Myo1f Myosin IF in Rattus norvegicus

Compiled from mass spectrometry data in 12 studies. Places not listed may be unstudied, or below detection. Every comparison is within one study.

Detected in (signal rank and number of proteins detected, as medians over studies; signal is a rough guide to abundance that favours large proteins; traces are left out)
* NR8383 cells	#480 of 6000 (1 study)
* biotube graft	#660 of 1600 (1 study)
* glomerulus	#1900 of 6200 (1 study)
* lung	#2200 of 7600 (2 studies, 1700 to 2800)
* spinal cord	#2300 of 7100 (1 study)
* kidney	#2400 of 7300 (3 studies, 1300 to 5200)
* kidney tubules	#3600 of 5900 (1 study)
* heart	#4200 of 6700 (1 study)

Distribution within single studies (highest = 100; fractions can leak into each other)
* kidney 100, lung 66, skeletal muscle 27, testis 14

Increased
* MCAO with 7 days reperfusion vs sham — right cerebral cortex of adult rats — 2.8× (n=4)
* MCAO with 14 days reperfusion vs sham — right cerebral cortex of adult rats — 2× (n=4)
* NHE6 knockout vs wild type — hippocampus of young (1.5-month-old) male rats — 1.4× (n=7)
* NHE6 knockout vs wild type — hippocampus of 8.5-month-old male rats — 1.5× (n=7)
* 3 h after oleic acid vs before treatment — lung tissue of rats — 2× (n=3)
* 6 h after oleic acid vs before treatment — lung tissue of rats — 1.8× (n=3)

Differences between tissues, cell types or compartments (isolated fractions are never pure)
* defect callus with scaffold vs contralateral bone, diabetic rats, 21 days — femoral bone tissue of rats — 1.4× lower (n=4)
* tubules vs glomeruli, after ex vivo perifusion — Rattus norvegicus — 5.4× lower (n=3)
* leg muscle vs kidney — Rattus norvegicus — 3.3× lower (n=4)
* testis vs kidney — Rattus norvegicus — 6.8× lower (n=4)